**SERPIND1 (Serpin domain-containing protein) in Felis catus [A0ABI8AET7]**

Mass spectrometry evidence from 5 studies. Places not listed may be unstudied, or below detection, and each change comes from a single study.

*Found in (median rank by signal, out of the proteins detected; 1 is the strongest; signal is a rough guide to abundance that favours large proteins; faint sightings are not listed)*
* blood serum; no. 37 of 860 (2 studies)
* connective tissue; no. 170 of 1800 (1 study)
* urine; no. 92 of 200 (1 study)
* renal medulla; no. 420 of 2400 (1 study)
* renal cortex; no. 730 of 2600 (1 study)